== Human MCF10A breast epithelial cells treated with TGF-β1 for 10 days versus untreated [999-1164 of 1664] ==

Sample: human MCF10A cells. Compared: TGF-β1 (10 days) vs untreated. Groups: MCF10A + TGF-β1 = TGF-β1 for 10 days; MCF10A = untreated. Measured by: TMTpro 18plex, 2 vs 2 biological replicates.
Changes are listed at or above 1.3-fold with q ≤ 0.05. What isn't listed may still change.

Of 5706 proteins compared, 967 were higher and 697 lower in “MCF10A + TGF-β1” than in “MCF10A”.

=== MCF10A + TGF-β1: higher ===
ARHGEF10 (Rho guanine nucleotide exchange factor 10) [O15013]: 1.5×, 2/2 agree, q=1e-05; ZFP36L2 (mRNA decay activator protein ZFP36L2) [P47974]: 1.5×, 2/2 agree, q=1e-05; ANXA5 (Annexin A5) [P08758]: 1.5×, 2/2 agree, q=1e-05; CD2AP (CD2-associated protein) [Q9Y5K6]: 1.5×, 2/2 agree, q=1e-05; GNB4 (Guanine nucleotide-binding protein subunit beta-4) [Q9HAV0]: 1.5×, 2/2 agree, q=7e-05; IQGAP1 (Ras GTPase-activating-like protein IQGAP1) [P46940]: 1.5×, 2/2 agree, q=1e-05; MALT1 (Mucosa-associated lymphoid tissue lymphoma translocation protein 1) [Q9UDY8]: 1.5×, 2/2 agree, q=1e-05; MTR (Methionine synthase) [Q99707]: 1.5×, 2/2 agree, q=1e-05; RUFY2 (RUN and FYVE domain-containing protein 2) [Q8WXA3]: 1.5×, 2/2 agree, q=1e-05.
ELMO2 (Engulfment and cell motility protein 2) [Q96JJ3]: 1.5×, 2/2 agree, q=4e-05; TSC2 (Tuberin) [P49815]: 1.5×, 2/2 agree, q=1e-05; TNIP1 (TNFAIP3-interacting protein 1) [Q15025]: 1.5×, 2/2 agree, q=1e-05; MAN1A1 (Mannosyl-oligosaccharide 1,2-alpha-mannosidase IA) [P33908]: 1.5×, 2/2 agree, q=1e-05; APP (Amyloid-beta precursor protein) [P05067]: 1.5×, 2/2 agree, q=1e-05; RIC8A (Chaperone Ric-8A) [Q9NPQ8]: 1.5×, 2/2 agree, q=1e-05; DPP9 (Dipeptidyl peptidase 9) [Q86TI2]: 1.5×, 2/2 agree, q=1e-05; SEC16A (Protein transport protein Sec16A) [O15027]: 1.5×, 2/2 agree, q=1e-05; DIP2A (Disco-interacting protein 2 homolog A) [Q14689]: 1.5×, 2/2 agree, q=2e-05.
YIPF3 (Protein YIPF3) [Q9GZM5]: 1.5×, 2/2 agree, q=1e-05; DBNL (Drebrin-like protein) [Q9UJU6]: 1.5×, 2/2 agree, q=1e-05; SIL1 (Nucleotide exchange factor SIL1) [Q9H173]: 1.5×, 2/2 agree, q=1e-05; MAP3K2 (Mitogen-activated protein kinase kinase kinase 2) [Q9Y2U5]: 1.5×, 2/2 agree, q=2e-05; PYCR1 (Pyrroline-5-carboxylate reductase 1, mitochondrial) [P32322]: 1.5×, 2/2 agree, q=2e-05; GK (Glycerol kinase) [P32189]: 1.5×, 2/2 agree, q=1e-05; MGST3 (Glutathione S-transferase 3, mitochondrial) [O14880]: 1.5×, 2/2 agree, q=1e-05; TUBA4A (Tubulin alpha-4A chain) [P68366]: 1.5×, 2/2 agree, q=1e-05; CUX1 (Protein CASP) [Q13948]: 1.5×, 2/2 agree, q=5e-05.
RNF169 (E3 ubiquitin-protein ligase RNF169) [Q8NCN4]: 1.5×, 2/2 agree, q=2e-05; TUT7 (Terminal uridylyltransferase 7) [Q5VYS8]: 1.5×, 2/2 agree, q=1e-05; MTCH1 (Mitochondrial carrier homolog 1) [Q9NZJ7]: 1.5×, 2/2 agree, q=1e-05; ITGB5 (Integrin beta-5) [P18084]: 1.5×, 2/2 agree, q=1e-05; DNAJB6 (DnaJ homolog subfamily B member 6) [O75190]: 1.5×, 2/2 agree, q=1e-05; SLFN5 (Schlafen family member 5) [Q08AF3]: 1.5×, 2/2 agree, q=1e-05; LRCH3 (DISP complex protein LRCH3) [Q96II8]: 1.5×, 2/2 agree, q=2e-05; UBQLN2 (Ubiquilin-2) [Q9UHD9]: 1.5×, 2/2 agree, q=1e-05; MPPE1 (Metallophosphoesterase 1) [Q53F39]: 1.5×, 2/2 agree, q=7e-05.
NEU1 (Sialidase-1) [Q99519]: 1.5×, 2/2 agree, q=1e-05; GCLM (Glutamate--cysteine ligase regulatory subunit) [P48507]: 1.5×, 2/2 agree, q=1e-05; WDR44 (WD repeat-containing protein 44) [Q5JSH3]: 1.5×, 2/2 agree, q=1e-05; GLTP (Glycolipid transfer protein) [Q9NZD2]: 1.5×, 2/2 agree, q=0.0001; EPHB2 (Ephrin type-B receptor 2) [P29323]: 1.5×, 2/2 agree, q=3e-05; SOAT1 (Sterol O-acyltransferase 1) [P35610]: 1.5×, 2/2 agree, q=1e-05; COG5 (Conserved oligomeric Golgi complex subunit 5) [Q9UP83]: 1.5×, 2/2 agree, q=1e-05; MYO5A (Unconventional myosin-Va) [Q9Y4I1]: 1.5×, 2/2 agree, q=1e-05; NPC1 (NPC intracellular cholesterol transporter 1) [O15118]: 1.5×, 2/2 agree, q=1e-05.
TRIM3 (Tripartite motif-containing protein 3) [O75382]: 1.5×, 2/2 agree, q=6e-05; TBL2 (Transducin beta-like protein 2) [Q9Y4P3]: 1.5×, 2/2 agree, q=1e-05; CUL7 (Cullin-7) [Q14999]: 1.5×, 2/2 agree, q=3e-05; TBC1D17 (TBC1 domain family member 17) [Q9HA65]: 1.5×, 2/2 agree, q=3e-05; AMPD2 (AMP deaminase 2) [Q01433]: 1.5×, 2/2 agree, q=1e-05; RMDN3 (Regulator of microtubule dynamics protein 3) [Q96TC7]: 1.5×, 2/2 agree, q=1e-05; MARCKSL1 (MARCKS-related protein) [P49006]: 1.5×, 2/2 agree, q=0.0003; GALK1 (Galactokinase) [P51570]: 1.5×, 2/2 agree, q=1e-05; ACTR1A (Alpha-centractin) [P61163]: 1.5×, 2/2 agree, q=1e-05.
RAPH1 (Ras-associated and pleckstrin homology domains-containing protein 1) [Q70E73]: 1.5×, 2/2 agree, q=1e-05; CDK5RAP3 (CDK5 regulatory subunit-associated protein 3) [Q96JB5]: 1.5×, 2/2 agree, q=1e-05; PLEKHA1 (Pleckstrin homology domain-containing family A member 1) [Q9HB21]: 1.5×, 2/2 agree, q=1e-05; RAB6D (Ras-related protein Rab-6D) [Q53S08]: 1.5×, 2/2 agree, q=6e-05; CRK (Adapter molecule crk) [P46108]: 1.5×, 2/2 agree, q=1e-05; WWP1 (NEDD4-like E3 ubiquitin-protein ligase WWP1) [Q9H0M0]: 1.5×, 2/2 agree, q=1e-05; AACS (Acetoacetyl-CoA synthetase) [Q86V21]: 1.5×, 2/2 agree, q=1e-05; GFUS (GDP-L-fucose synthase) [Q13630]: 1.5×, 2/2 agree, q=1e-05; TRAM1 (Translocating chain-associated membrane protein 1) [Q15629]: 1.5×, 2/2 agree, q=1e-05.
SEMA7A (Semaphorin-7A) [O75326]: 1.5×, 2/2 agree, q=3e-05; S100A13 (Protein S100-A13) [Q99584]: 1.5×, 2/2 agree, q=1e-05; XIAP (E3 ubiquitin-protein ligase XIAP) [P98170]: 1.5×, 2/2 agree, q=7e-05; ACTA1 (Actin, alpha skeletal muscle) [P68133]: 1.5×, 2/2 agree, q=1e-05; LAMP2 (Lysosome-associated membrane glycoprotein 2) [P13473]: 1.5×, 2/2 agree, q=0.0001; CFL2 (Cofilin-2) [Q9Y281]: 1.5×, 2/2 agree, q=1e-05; GOLPH3 (Golgi phosphoprotein 3) [Q9H4A6]: 1.5×, 2/2 agree, q=2e-05; NBEAL1 (Neurobeachin-like protein 1) [Q6ZS30]: 1.5×, 2/2 agree, q=3e-05; FLNC (Filamin-C) [Q14315]: 1.5×, 2/2 agree, q=2e-05.
FBXL20 (F-box/LRR-repeat protein 20) [Q96IG2]: 1.5×, 2/2 agree, q=0.0006; PLCG1 (1-phosphatidylinositol 4,5-bisphosphate phosphodiesterase gamma-1) [P19174]: 1.5×, 2/2 agree, q=2e-05; VCL (Vinculin) [P18206]: 1.5×, 2/2 agree, q=2e-05; GOLGB1 (Golgin subfamily B member 1) [Q14789]: 1.5×, 2/2 agree, q=2e-05; ATL3 (Atlastin-3) [Q6DD88]: 1.5×, 2/2 agree, q=2e-05; CNPY2 (Protein canopy homolog 2) [Q9Y2B0]: 1.5×, 2/2 agree, q=2e-05; PTPN12 (Tyrosine-protein phosphatase non-receptor type 12) [Q05209]: 1.4×, 2/2 agree, q=2e-05; MAPKAPK2 (MAP kinase-activated protein kinase 2) [P49137]: 1.4×, 2/2 agree, q=2e-05; ARL6IP1 (ADP-ribosylation factor-like protein 6-interacting protein 1) [Q15041]: 1.4×, 2/2 agree, q=8e-05.
COPZ1 (Coatomer subunit zeta-1) [P61923]: 1.4×, 2/2 agree, q=2e-05; APAF1 (Apoptotic protease-activating factor 1) [O14727]: 1.4×, 2/2 agree, q=2e-05.

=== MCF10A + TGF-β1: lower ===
RFC2 (Replication factor C subunit 2) [P35250]: 1.4×, 2/2 agree, q=4e-05; CCNA2 (Cyclin-A2) [P20248]: 1.4×, 2/2 agree, q=0.0008; NOP2 (28S rRNA (cytosine(4447)-C(5))-methyltransferase) [P46087]: 1.4×, 2/2 agree, q=4e-05; RRM1 (Ribonucleoside-diphosphate reductase large subunit) [P23921]: 1.4×, 2/2 agree, q=4e-05; FDXR (NADPH:adrenodoxin oxidoreductase, mitochondrial) [P22570]: 1.4×, 2/2 agree, q=4e-05; BRD7 (Bromodomain-containing protein 7) [Q9NPI1]: 1.4×, 2/2 agree, q=0.0001; PRPS2 (Ribose-phosphate pyrophosphokinase 2) [P11908]: 1.4×, 2/2 agree, q=4e-05; GPRC5A (Retinoic acid-induced protein 3) [Q8NFJ5]: 1.4×, 2/2 agree, q=4e-05; COX6C (Cytochrome c oxidase subunit 6C) [P09669]: 1.4×, 2/2 agree, q=0.0001; RREB1 (Ras-responsive element-binding protein 1) [Q92766]: 1.4×, 2/2 agree, q=5e-05; HNRNPAB (Heterogeneous nuclear ribonucleoprotein A/B) [Q99729]: 1.4×, 2/2 agree, q=4e-05; SDAD1 (Protein SDA1 homolog) [Q9NVU7]: 1.4×, 2/2 agree, q=4e-05; NOL6 (Nucleolar protein 6) [Q9H6R4]: 1.4×, 2/2 agree, q=4e-05; RPL7L1 (Ribosomal protein uL30-like) [Q6DKI1]: 1.4×, 2/2 agree, q=4e-05; MAPK13 (Mitogen-activated protein kinase 13) [O15264]: 1.4×, 2/2 agree, q=4e-05; TIMM23 (Mitochondrial import inner membrane translocase subunit Tim23) [O14925]: 1.4×, 2/2 agree, q=6e-05; URB1 (Nucleolar pre-ribosomal-associated protein 1) [O60287]: 1.4×, 2/2 agree, q=4e-05; KIAA1671 (Uncharacterized protein KIAA1671) [Q9BY89]: 1.4×, 2/2 agree, q=4e-05; MID1IP1 (Mid1-interacting protein 1) [Q9NPA3]: 1.4×, 2/2 agree, q=4e-05; NOB1 (RNA-binding protein NOB1) [Q9ULX3]: 1.4×, 2/2 agree, q=0.0001; TAF5 (Transcription initiation factor TFIID subunit 5) [Q15542]: 1.4×, 2/2 agree, q=9e-05; RBMXL1 (RNA binding motif protein, X-linked-like-1) [Q96E39]: 1.4×, 2/2 agree, q=5e-05; EPHX1 (Epoxide hydrolase 1) [P07099]: 1.4×, 2/2 agree, q=5e-05; PCNA (Proliferating cell nuclear antigen) [P12004]: 1.4×, 2/2 agree, q=5e-05; PPAT (Amidophosphoribosyltransferase) [Q06203]: 1.4×, 2/2 agree, q=5e-05; LIMCH1 (LIM and calponin homology domains-containing protein 1) [Q9UPQ0]: 1.4×, 2/2 agree, q=0.0001; CDC123 (Translation initiation factor eIF2 assembly protein) [O75794]: 1.4×, 2/2 agree, q=5e-05; DSC2 (Desmocollin-2) [Q02487]: 1.4×, 2/2 agree, q=0.0009; DLG5 (Disks large homolog 5) [Q8TDM6]: 1.4×, 2/2 agree, q=5e-05; SSB (Lupus La protein) [P05455]: 1.4×, 2/2 agree, q=5e-05.
RAI1 (Retinoic acid-induced protein 1) [Q7Z5J4]: 1.4×, 2/2 agree, q=0.0007; DHX33 (ATP-dependent RNA helicase DHX33) [Q9H6R0]: 1.4×, 2/2 agree, q=5e-05; NOC3L (Nucleolar complex protein 3 homolog) [Q8WTT2]: 1.4×, 2/2 agree, q=5e-05; HSD17B8 ((3R)-3-hydroxyacyl-CoA dehydrogenase) [Q92506]: 1.4×, 2/2 agree, q=5e-05; HK2 (Hexokinase-2) [P52789]: 1.4×, 2/2 agree, q=5e-05; MCCC2 (Methylcrotonoyl-CoA carboxylase beta chain, mitochondrial) [Q9HCC0]: 1.4×, 2/2 agree, q=5e-05; PTER (N-acetyltaurine hydrolase) [Q96BW5]: 1.4×, 2/2 agree, q=5e-05; ABCA12 (Glucosylceramide transporter ABCA12) [Q86UK0]: 1.4×, 2/2 agree, q=6e-05; RUVBL1 (RuvB-like 1) [Q9Y265]: 1.4×, 2/2 agree, q=5e-05; CTSD (Cathepsin D) [P07339]: 1.4×, 2/2 agree, q=5e-05; TACC3 (Transforming acidic coiled-coil-containing protein 3) [Q9Y6A5]: 1.4×, 2/2 agree, q=5e-05; GOT1 (Aspartate aminotransferase, cytoplasmic) [P17174]: 1.4×, 2/2 agree, q=5e-05; BIRC5 (Baculoviral IAP repeat-containing protein 5) [O15392]: 1.4×, 2/2 agree, q=0.0006; H2AC21 (Histone H2A type 2-B) [Q8IUE6]: 1.4×, 2/2 agree, q=5e-05; EIF1AX (Eukaryotic translation initiation factor 1A, X-chromosomal) [P47813]: 1.4×, 2/2 agree, q=5e-05; CDK6 (Cyclin-dependent kinase 6) [Q00534]: 1.4×, 2/2 agree, q=5e-05; PGAM5 (Serine/threonine-protein phosphatase PGAM5, mitochondrial) [Q96HS1]: 1.4×, 2/2 agree, q=5e-05; TXN2 (Thioredoxin, mitochondrial) [Q99757]: 1.3×, 2/2 agree, q=8e-05; RPP38 (Ribonuclease P protein subunit p38) [P78345]: 1.3×, 2/2 agree, q=5e-05; ATP5ME (ATP synthase F(0) complex subunit e, mitochondrial) [P56385]: 1.3×, 2/2 agree, q=5e-05; BCS1L (Mitochondrial chaperone BCS1) [Q9Y276]: 1.3×, 2/2 agree, q=5e-05; KIF11 (Kinesin-like protein KIF11) [P52732]: 1.3×, 2/2 agree, q=5e-05; TBP (TATA-box-binding protein) [P20226]: 1.3×, 2/2 agree, q=5e-05; LGALS3BP (Galectin-3-binding protein) [Q08380]: 1.3×, 2/2 agree, q=5e-05; PPP1CC (Serine/threonine-protein phosphatase PP1-gamma catalytic subunit) [P36873]: 1.3×, 2/2 agree, q=5e-05; MRPL49 (Large ribosomal subunit protein mL49) [Q13405]: 1.3×, 2/2 agree, q=5e-05; PRPF38B (Pre-mRNA-splicing factor 38B) [Q5VTL8]: 1.3×, 2/2 agree, q=0.0004; FARSA (Phenylalanine--tRNA ligase alpha subunit) [Q9Y285]: 1.3×, 2/2 agree, q=5e-05; HSPD1 (60 kDa heat shock protein, mitochondrial) [P10809]: 1.3×, 2/2 agree, q=5e-05; ZMYND8 (MYND-type zinc finger-containing chromatin reader ZMYND8) [Q9ULU4]: 1.3×, 2/2 agree, q=5e-05.
PRKAR1B (cAMP-dependent protein kinase type I-beta regulatory subunit) [P31321]: 1.3×, 2/2 agree, q=0.0007; PRMT1 (Protein arginine N-methyltransferase 1) [Q99873]: 1.3×, 2/2 agree, q=6e-05; GLRX5 (Glutaredoxin-related protein 5, mitochondrial) [Q86SX6]: 1.3×, 2/2 agree, q=0.0003; EXOSC7 (Exosome complex component RRP42) [Q15024]: 1.3×, 2/2 agree, q=0.0001; MSH6 (DNA mismatch repair protein Msh6) [P52701]: 1.3×, 2/2 agree, q=6e-05; ORC3 (Origin recognition complex subunit 3) [Q9UBD5]: 1.3×, 2/2 agree, q=6e-05; REXO4 (RNA exonuclease 4) [Q9GZR2]: 1.3×, 2/2 agree, q=6e-05; DIMT1 (Dimethyladenosine transferase) [Q9UNQ2]: 1.3×, 2/2 agree, q=6e-05; MRPS35 (Small ribosomal subunit protein mS35) [P82673]: 1.3×, 2/2 agree, q=6e-05; FKBP4 (Peptidyl-prolyl cis-trans isomerase FKBP4) [Q02790]: 1.3×, 2/2 agree, q=6e-05; SMC4 (Structural maintenance of chromosomes protein 4) [Q9NTJ3]: 1.3×, 2/2 agree, q=6e-05; GADD45GIP1 (Large ribosomal subunit protein mL64) [Q8TAE8]: 1.3×, 2/2 agree, q=0.0001; PLEKHA5 (Pleckstrin homology domain-containing family A member 5) [Q9HAU0]: 1.3×, 2/2 agree, q=6e-05; KIAA1217 (Sickle tail protein homolog) [Q5T5P2]: 1.3×, 2/2 agree, q=6e-05; MSH2 (DNA mismatch repair protein Msh2) [P43246]: 1.3×, 2/2 agree, q=6e-05; NOP53 (Ribosome biogenesis protein NOP53) [Q9NZM5]: 1.3×, 2/2 agree, q=6e-05; SLX9 (Ribosome biogenesis protein SLX9 homolog) [Q9NSI2]: 1.3×, 2/2 agree, q=6e-05; NRDE2 (Nuclear exosome regulator NRDE2) [Q9H7Z3]: 1.3×, 2/2 agree, q=6e-05; AAMP (Angio-associated migratory cell protein) [Q13685]: 1.3×, 2/2 agree, q=0.0001; POP4 (Ribonuclease P protein subunit p29) [O95707]: 1.3×, 2/2 agree, q=6e-05; ATXN10 (Ataxin-10) [Q9UBB4]: 1.3×, 2/2 agree, q=6e-05; MOCOS (Molybdenum cofactor sulfurase) [Q96EN8]: 1.3×, 2/2 agree, q=6e-05; PAK1IP1 (p21-activated protein kinase-interacting protein 1) [Q9NWT1]: 1.3×, 2/2 agree, q=6e-05.